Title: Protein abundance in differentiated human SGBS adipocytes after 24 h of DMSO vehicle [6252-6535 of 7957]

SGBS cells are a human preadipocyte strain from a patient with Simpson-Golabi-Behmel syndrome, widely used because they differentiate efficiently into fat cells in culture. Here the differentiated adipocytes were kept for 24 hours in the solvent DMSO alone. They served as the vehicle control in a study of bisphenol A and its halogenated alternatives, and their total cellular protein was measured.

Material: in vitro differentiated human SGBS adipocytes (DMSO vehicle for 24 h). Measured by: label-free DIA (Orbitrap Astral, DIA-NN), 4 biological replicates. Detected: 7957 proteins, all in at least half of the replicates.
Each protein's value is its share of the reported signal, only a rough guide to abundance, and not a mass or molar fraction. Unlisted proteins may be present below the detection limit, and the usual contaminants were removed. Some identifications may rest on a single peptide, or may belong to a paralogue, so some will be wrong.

Rank,Gene,Name,Amount (ppm),Seen in
6252,ZFTRAF1,Zinc finger TRAF-type-containing protein 1,1.5,4/4
6253,PWP2,Periodic tryptophan protein 2 homolog,1.5,4/4
6254,TNXB,Tenascin-X,1.5,4/4
6255,SLC12A6,Solute carrier family 12 member 6,1.5,4/4
6256,CEP97,Centrosomal protein of 97 kDa,1.5,4/4
6257,BMI1,Polycomb complex protein BMI-1,1.5,4/4
6258,TNFRSF10B,Tumor necrosis factor receptor superfamily member 10B,1.5,4/4
6259,EBNA1BP2,Probable rRNA-processing protein EBP2,1.5,4/4
6260,LENG9,Leukocyte receptor cluster member 9,1.5,4/4
6261,UBE2L6,Ubiquitin/ISG15-conjugating enzyme E2 L6,1.5,4/4
6262,ARL10,ADP-ribosylation factor-like protein 10,1.5,4/4
6263,DNM1,Dynamin-1,1.5,2/4
6264,TMEM59,Transmembrane protein 59,1.5,4/4
6265,FBXO21,F-box only protein 21,1.5,4/4
6266,S100A8,Protein S100-A8,1.5,2/4
6267,RAB11A,Ras-related protein Rab-11A,1.5,4/4
6268,IREB2,Iron-responsive element-binding protein 2,1.5,4/4
6269,GFRA1,GDNF family receptor alpha-1,1.5,3/4
6270,EIF1B,Eukaryotic translation initiation factor 1b,1.5,4/4
6271,THBS2,Thrombospondin-2,1.5,4/4
6272,OARD1,ADP-ribose glycohydrolase OARD1,1.5,4/4
6273,TMEM254,Transmembrane protein 254,1.5,4/4
6274,CCND3,G1/S-specific cyclin-D3,1.4,4/4
6275,RCN3,Reticulocalbin-3,1.4,4/4
6276,NOCT,Nocturnin,1.4,4/4
6277,FNBP4,Formin-binding protein 4,1.4,4/4
6278,HLTF,Helicase-like transcription factor,1.4,4/4
6279,TBC1D25,TBC1 domain family member 25,1.4,4/4
6280,KDM5C,Lysine-specific demethylase 5C,1.4,4/4
6281,FICD,Protein adenylyltransferase FICD,1.4,4/4
6282,ANKZF1,tRNA endonuclease ANKZF1,1.4,4/4
6283,RIMOC1,RAB7A-interacting MON1-CCZ1 complex subunit 1,1.4,4/4
6284,LYZ,Lysozyme C,1.4,3/4
6285,TMEM101,Transmembrane protein 101,1.4,4/4
6286,GLYCTK,Glycerate kinase,1.4,4/4
6287,NUDT18,8-oxo-dGDP phosphatase NUDT18,1.4,4/4
6288,SMG5,Nonsense-mediated mRNA decay factor SMG5,1.4,4/4
6289,MKNK2,MAP kinase-interacting serine/threonine-protein kinase 2,1.4,4/4
6290,NFE2L1,Endoplasmic reticulum membrane sensor NFE2L1,1.4,2/4
6291,ADAT3,Probable inactive tRNA-specific adenosine deaminase-like protein 3,1.4,2/4
6292,FTSJ1,tRNA (cytidine(32)/guanosine(34)-2'-O)-methyltransferase,1.4,4/4
6293,NSRP1,Nuclear speckle splicing regulatory protein 1,1.4,4/4
6294,RIOX1,Ribosomal oxygenase 1,1.4,4/4
6295,SMIM26,Small integral membrane protein 26,1.4,4/4
6296,RBBP5,Retinoblastoma-binding protein 5,1.4,4/4
6297,TCTN3,Tectonic-3,1.4,4/4
6298,ADIRF,Adipogenesis regulatory factor,1.4,4/4
6299,LYST,Lysosomal-trafficking regulator,1.4,4/4
6300,TRIM47,E3 ubiquitin-protein ligase TRIM47,1.4,4/4
6301,TTC8,Tetratricopeptide repeat protein 8,1.4,4/4
6302,TLE3,Transducin-like enhancer protein 3,1.4,4/4
6303,MRTFA,Myocardin-related transcription factor A,1.4,4/4
6304,MAST3,Microtubule-associated serine/threonine-protein kinase 3,1.4,4/4
6305,PI4K2B,Phosphatidylinositol 4-kinase type 2-beta,1.4,4/4
6306,UBQLN4,Ubiquilin-4,1.4,4/4
6307,KCTD7,BTB/POZ domain-containing protein KCTD7,1.4,4/4
6308,ZDHHC20,Palmitoyltransferase ZDHHC20,1.4,4/4
6309,PAN2,PAN2-PAN3 deadenylation complex catalytic subunit PAN2,1.4,4/4
6310,ZBED3,Zinc finger BED domain-containing protein 3,1.4,4/4
6311,RANBP10,Ran-binding protein 10,1.4,4/4
6312,COLEC12,Collectin-12,1.4,3/4
6313,ARHGAP20,Rho GTPase-activating protein 20,1.4,4/4
6314,PUS7,Pseudouridylate synthase 7 homolog,1.4,4/4
6315,MED1,Mediator of RNA polymerase II transcription subunit 1,1.4,4/4
6316,CYP4V2,Cytochrome P450 4V2,1.3,4/4
6317,ORC4,Origin recognition complex subunit 4,1.3,4/4
6318,SURF6,Surfeit locus protein 6,1.3,4/4
6319,MAPK12,Mitogen-activated protein kinase 12,1.3,4/4
6320,DUSP6,Dual specificity protein phosphatase 6,1.3,4/4
6321,HOXB6,Homeobox protein Hox-B6,1.3,4/4
6322,ARHGAP22,Rho GTPase-activating protein 22,1.3,3/4
6323,BOP1,Ribosome biogenesis protein BOP1,1.3,4/4
6324,BICC1,Protein bicaudal C homolog 1,1.3,4/4
6325,DTNBP1,Dysbindin,1.3,4/4
6326,PINX1,PIN2/TERF1-interacting telomerase inhibitor 1,1.3,4/4
6327,MED15,Mediator of RNA polymerase II transcription subunit 15,1.3,4/4
6328,DEF8,Differentially expressed in FDCP 8 homolog,1.3,4/4
6329,TCN2,Transcobalamin-2,1.3,4/4
6330,THEMIS2,Protein THEMIS2,1.3,4/4
6331,RWDD1,RWD domain-containing protein 1,1.3,3/4
6332,LGR4,Leucine-rich repeat-containing G-protein coupled receptor 4,1.3,4/4
6333,RBM7,RNA-binding protein 7,1.3,4/4
6334,SLC25A28,Mitoferrin-2,1.3,4/4
6335,PHLDA2,Pleckstrin homology-like domain family A member 2,1.3,3/4
6336,TCEAL4,Transcription elongation factor A protein-like 4,1.3,4/4
6337,CPSF4,Cleavage and polyadenylation specificity factor subunit 4,1.3,4/4
6338,LRRC17,Leucine-rich repeat-containing protein 17,1.3,4/4
6339,IMPA2,Inositol monophosphatase 2,1.3,4/4
6340,STX3,Syntaxin-3,1.3,4/4
6341,BMPR2,Bone morphogenetic protein receptor type-2,1.3,4/4
6342,VAMP4,Vesicle-associated membrane protein 4,1.3,4/4
6343,FZD8,Frizzled-8,1.3,3/4
6344,SNX7,Sorting nexin-7,1.3,4/4
6345,COMTD1,Catechol O-methyltransferase domain-containing protein 1,1.3,4/4
6346,ARL5B,ADP-ribosylation factor-like protein 5B,1.3,4/4
6347,ZGPAT,Zinc finger CCCH-type with G patch domain-containing protein,1.3,4/4
6348,SLC6A9,Sodium- and chloride-dependent glycine transporter 1,1.3,4/4
6349,RFC4,Replication factor C subunit 4,1.3,4/4
6350,GTF2H1,General transcription factor IIH subunit 1,1.3,4/4
6351,CCN1,CCN family member 1,1.3,4/4
6352,SELENOS,Selenoprotein S,1.3,4/4
6353,UTP15,U3 small nucleolar RNA-associated protein 15 homolog,1.3,4/4
6354,KPTN,KICSTOR complex protein kaptin,1.3,4/4
6355,SLC12A7,Solute carrier family 12 member 7,1.3,4/4
6356,TYK2,Non-receptor tyrosine-protein kinase TYK2,1.3,4/4
6357,NFX1,Transcriptional repressor NF-X1,1.3,4/4
6358,ARV1,Protein ARV1,1.3,4/4
6359,PYROXD1,Pyridine nucleotide-disulfide oxidoreductase domain-containing protein 1,1.2,4/4
6360,PGAP1,GPI inositol-deacylase,1.2,4/4
6361,NGDN,Neuroguidin,1.2,4/4
6362,ADAMTS2,A disintegrin and metalloproteinase with thrombospondin motifs 2,1.2,4/4
6363,SETX,Probable helicase senataxin,1.2,4/4
6364,MAP7,Ensconsin,1.2,4/4
6365,GRB10,Growth factor receptor-bound protein 10,1.2,4/4
6366,CLNS1A,Methylosome subunit pICln,1.2,4/4
6367,ZDHHC24,Probable palmitoyltransferase ZDHHC24,1.2,4/4
6368,LENG8,Leukocyte receptor cluster member 8,1.2,4/4
6369,PPP1R3G,Protein phosphatase 1 regulatory subunit 3G,1.2,3/4
6370,C2CD5,C2 domain-containing protein 5,1.2,4/4
6371,CMSS1,Protein CMSS1,1.2,4/4
6372,PCTP,Phosphatidylcholine transfer protein,1.2,4/4
6373,SFSWAP,"Splicing factor, suppressor of white-apricot homolog",1.2,4/4
6374,SLC35C2,Solute carrier family 35 member C2,1.2,4/4
6375,TRMT5,tRNA (guanine(37)-N(1))-methyltransferase,1.2,4/4
6376,NACC1,Nucleus accumbens-associated protein 1,1.2,4/4
6377,SMARCA4,SWI/SNF-related matrix-associated actin-dependent regulator of chromatin subfamily A member 4,1.2,4/4
6378,GLCCI1,Glucocorticoid-induced transcript 1 protein,1.2,4/4
6379,SMG6,Telomerase-binding protein EST1A,1.2,4/4
6380,BBS9,Protein PTHB1,1.2,4/4
6381,DTX1,E3 ubiquitin-protein ligase DTX1,1.2,4/4
6382,HMGN2,Non-histone chromosomal protein HMG-17,1.2,2/4
6383,OAF,Out at first protein homolog,1.2,4/4
6384,C6orf120,UPF0669 protein C6orf120,1.2,4/4
6385,CLCA2,Calcium-activated chloride channel regulator 2,1.2,4/4
6386,TSPAN9,Tetraspanin-9,1.2,4/4
6387,ZBTB7B,Zinc finger and BTB domain-containing protein 7B,1.2,3/4
6388,SIN3B,Paired amphipathic helix protein Sin3b,1.2,4/4
6389,PJA2,E3 ubiquitin-protein ligase Praja-2,1.2,4/4
6390,TNRC6B,Trinucleotide repeat-containing gene 6B protein,1.2,4/4
6391,FBXW5,F-box/WD repeat-containing protein 5,1.2,4/4
6392,SGF29,SAGA-associated factor 29,1.2,4/4
6393,SLC25A21,Mitochondrial 2-oxodicarboxylate carrier,1.2,4/4
6394,C3orf38,Uncharacterized protein C3orf38,1.2,4/4
6395,NSA2,Ribosome biogenesis protein NSA2 homolog,1.2,4/4
6396,PGAP4,GPI-N-acetylgalactosamine transferase PGAP4,1.2,4/4
6397,ERCC1,DNA excision repair protein ERCC-1,1.2,4/4
6398,SULF1,Extracellular sulfatase Sulf-1,1.2,4/4
6399,NRP2,Neuropilin-2,1.2,4/4
6400,GPN3,GPN-loop GTPase 3,1.2,4/4
6401,PLCXD1,PI-PLC X domain-containing protein 1,1.2,4/4
6402,ARL14EP,ARL14 effector protein,1.2,4/4
6403,ZHX1,Zinc fingers and homeoboxes protein 1,1.2,4/4
6404,RC3H1,Roquin-1,1.2,4/4
6405,MLLT1,Protein ENL,1.2,4/4
6406,MCM5,DNA replication licensing factor MCM5,1.2,4/4
6407,STARD3,StAR-related lipid transfer protein 3,1.2,4/4
6408,CDC42EP2,Cdc42 effector protein 2,1.2,4/4
6409,SDAD1,Protein SDA1 homolog,1.2,4/4
6410,SMTN,Smoothelin,1.2,4/4
6411,ABHD2,Monoacylglycerol lipase ABHD2,1.2,4/4
6412,TLK1,Serine/threonine-protein kinase tousled-like 1,1.2,4/4
6413,FZD1,Frizzled-1,1.2,4/4
6414,RNF113A,E3 ubiquitin-protein ligase RNF113A,1.2,2/4
6415,OSMR,Oncostatin-M-specific receptor subunit beta,1.2,4/4
6416,P3H2,Prolyl 3-hydroxylase 2,1.1,3/4
6417,BRD8,Bromodomain-containing protein 8,1.1,4/4
6418,HSPB8,Heat shock protein beta-8,1.1,4/4
6419,CRLS1,Cardiolipin synthase (CMP-forming),1.1,4/4
6420,NUAK1,NUAK family SNF1-like kinase 1,1.1,4/4
6421,DENND2B,DENN domain-containing protein 2B,1.1,4/4
6422,ITPRIP,"Inositol 1,4,5-trisphosphate receptor-interacting protein",1.1,4/4
6423,NEMP1,Nuclear envelope integral membrane protein 1,1.1,4/4
6424,KALRN,Kalirin,1.1,3/4
6425,BBS1,BBSome complex member BBS1,1.1,4/4
6426,SLC35E3,Solute carrier family 35 member E3,1.1,2/4
6427,LRP10,Low-density lipoprotein receptor-related protein 10,1.1,4/4
6428,ELL,RNA polymerase II elongation factor ELL,1.1,2/4
6429,CCSER2,Serine-rich coiled-coil domain-containing protein 2,1.1,4/4
6430,MTERF3,"Transcription termination factor 3, mitochondrial",1.1,4/4
6431,KRI1,Protein KRI1 homolog,1.1,4/4
6432,BLZF1,Golgin-45,1.1,4/4
6433,TNFSF4,Tumor necrosis factor ligand superfamily member 4,1.1,4/4
6434,PEX26,Peroxisome assembly protein 26,1.1,4/4
6435,RBM47,RNA-binding protein 47,1.1,4/4
6436,STK16,Serine/threonine-protein kinase 16,1.1,4/4
6437,ARRDC1,Arrestin domain-containing protein 1,1.1,4/4
6438,DYNC1I1,Cytoplasmic dynein 1 intermediate chain 1,1.1,4/4
6439,RUSC2,AP-4 complex accessory subunit RUSC2,1.1,4/4
6440,OGFOD1,Prolyl 3-hydroxylase OGFOD1,1.1,4/4
6441,ATF7,Cyclic AMP-dependent transcription factor ATF-7,1.1,4/4
6442,SLC1A1,Excitatory amino acid transporter 3,1.1,4/4
6443,SLC50A1,Sugar transporter SWEET1,1.1,3/4
6444,EPN3,Epsin-3,1.1,3/4
6445,FAM76A,Protein FAM76A,1.1,3/4
6446,PORCN,Protein-serine O-palmitoleoyltransferase porcupine,1.1,3/4
6447,KDM8,Bifunctional peptidase and arginyl-hydroxylase JMJD5,1.1,2/4
6448,PROSER2,Proline and serine-rich protein 2,1.1,4/4
6449,RPUSD2,Pseudouridylate synthase RPUSD2,1.1,4/4
6450,GNL2,Nucleolar GTP-binding protein 2,1.1,4/4
6451,RIN1,Ras and Rab interactor 1,1.1,4/4
6452,C4orf33,UPF0462 protein C4orf33,1.1,4/4
6453,CRCP,DNA-directed RNA polymerase III subunit RPC9,1.1,4/4
6454,CUEDC1,CUE domain-containing protein 1,1.1,4/4
6455,AP5M1,AP-5 complex subunit mu-1,1.1,4/4
6456,KAT8,Histone acetyltransferase KAT8,1.1,4/4
6457,RBFOX2,RNA binding protein fox-1 homolog 2,1.1,4/4
6458,SAMD4A,Protein Smaug homolog 1,1.1,4/4
6459,BRI3,Membrane protein BRI3,1.1,4/4
6460,FGFR1,Fibroblast growth factor receptor 1,1.1,4/4
6461,SRCAP,Helicase SRCAP,1.1,4/4
6462,TTC1,Tetratricopeptide repeat protein 1,1.1,4/4
6463,DROSHA,Ribonuclease 3,1.1,4/4
6464,FUNDC1,FUN14 domain-containing protein 1,1,4/4
6465,CAMKMT,Calmodulin-lysine N-methyltransferase,1,4/4
6466,C9orf72,Guanine nucleotide exchange factor C9orf72,1,4/4
6467,STXBP4,Syntaxin-binding protein 4,1,4/4
6468,PTMS,Parathymosin,1,4/4
6469,UBE2G2,Ubiquitin-conjugating enzyme E2 G2,1,3/4
6470,RPAP2,Putative RNA polymerase II subunit B1 CTD phosphatase RPAP2,1,4/4
6471,RALBP1,RalA-binding protein 1,1,4/4
6472,SERPING1,Plasma protease C1 inhibitor,1,4/4
6473,SMURF2,E3 ubiquitin-protein ligase SMURF2,1,4/4
6474,MPHOSPH6,M-phase phosphoprotein 6,1,4/4
6475,ALKBH7,"Alpha-ketoglutarate-dependent dioxygenase alkB homolog 7, mitochondrial",1,4/4
6476,CDR2L,Cerebellar degeneration-related protein 2-like,1,4/4
6477,CRELD1,Protein disulfide isomerase CRELD1,1,4/4
6478,CHI3L1,Chitinase-3-like protein 1,1,4/4
6479,HSF1,Heat shock factor protein 1,1,4/4
6480,RERE,Arginine-glutamic acid dipeptide repeats protein,1,4/4
6481,CLEC3B,Tetranectin,1,4/4
6482,TSPAN4,Tetraspanin-4,1,4/4
6483,UBXN7,UBX domain-containing protein 7,1,3/4
6484,TRNAU1AP,tRNA selenocysteine 1-associated protein 1,1,3/4
6485,TNFRSF10D,Tumor necrosis factor receptor superfamily member 10D,1,4/4
6486,POLR1G,DNA-directed RNA polymerase I subunit RPA34,1,4/4
6487,GMPR,GMP reductase 1,1,4/4
6488,MAP4K3,Mitogen-activated protein kinase kinase kinase kinase 3,1,4/4
6489,SLC2A3,"Solute carrier family 2, facilitated glucose transporter member 3",1,2/4
6490,PRKX,cAMP-dependent protein kinase catalytic subunit PRKX,1,4/4
6491,MMADHC,Cobalamin trafficking protein CblD,1,4/4
6492,OGFRL1,Opioid growth factor receptor-like protein 1,1,4/4
6493,SVBP,Small vasohibin-binding protein,1,2/4
6494,EXT2,Exostosin-2,1,4/4
6495,XAB2,Pre-mRNA-splicing factor SYF1,1,4/4
6496,EPHA2,Ephrin type-A receptor 2,1,4/4
6497,KBTBD6,Kelch repeat and BTB domain-containing protein 6,0.99,4/4
6498,EXTL2,Exostosin-like 2,0.99,4/4
6499,POGZ,Pogo transposable element with ZNF domain,0.99,4/4
6500,TMEM201,Transmembrane protein 201,0.99,4/4
6501,GPS2,G protein pathway suppressor 2,0.99,2/4
6502,ADAMTS5,A disintegrin and metalloproteinase with thrombospondin motifs 5,0.99,4/4
6503,RGS19,Regulator of G-protein signaling 19,0.99,4/4
6504,ZNF808,Zinc finger protein 808,0.98,2/4
6505,RNASEH2A,Ribonuclease H2 subunit A,0.98,4/4
6506,AMMECR1L,AMMECR1-like protein,0.98,3/4
6507,BMS1,Ribosome biogenesis protein BMS1 homolog,0.98,4/4
6508,FBXO38,F-box only protein 38,0.98,4/4
6509,CUTA,Protein CutA,0.97,4/4
6510,TMEM259,Membralin,0.97,4/4
6511,FAM171A2,Protein FAM171A2,0.97,4/4
6512,GLIPR1,Glioma pathogenesis-related protein 1,0.97,4/4
6513,C15orf61,Uncharacterized protein C15orf61,0.97,4/4
6514,B3GNT2,"N-acetyllactosaminide beta-1,3-N-acetylglucosaminyltransferase 2",0.97,3/4
6515,ZC3H12A,Endoribonuclease ZC3H12A,0.97,4/4
6516,NAPEPLD,N-acyl-phosphatidylethanolamine-hydrolyzing phospholipase D,0.96,4/4
6517,ITGB3,Integrin beta-3,0.96,4/4
6518,TMEM242,Transmembrane protein 242,0.96,4/4
6519,SPATA18,Mitochondria-eating protein,0.96,3/4
6520,ANKRD27,Ankyrin repeat domain-containing protein 27,0.96,4/4
6521,SLC29A3,Equilibrative nucleoside transporter 3,0.96,4/4
6522,TP53BP2,Apoptosis-stimulating of p53 protein 2,0.95,4/4
6523,ACVR1,Activin receptor type-1,0.95,4/4
6524,RFX5,DNA-binding protein RFX5,0.95,4/4
6525,GTPBP8,GTP-binding protein 8,0.95,4/4
6526,REPS2,RalBP1-associated Eps domain-containing protein 2,0.95,4/4
6527,R3HDM1,R3H domain-containing protein 1,0.95,4/4
6528,INTS8,Integrator complex subunit 8,0.95,4/4
6529,METTL17,"Ribosome assembly protein METTL17, mitochondrial",0.94,4/4
6530,PPP1R3F,Protein phosphatase 1 regulatory subunit 3F,0.94,3/4
6531,LAMA2,Laminin subunit alpha-2,0.94,4/4
6532,KBTBD2,Kelch repeat and BTB domain-containing protein 2,0.94,3/4
6533,GALNT5,Polypeptide N-acetylgalactosaminyltransferase 5,0.94,4/4
6534,REPIN1,DNA-binding protein REPIN1,0.94,3/4
6535,ALKBH8,tRNA (carboxymethyluridine(34)-5-O)-methyltransferase ALKBH8,0.93,3/4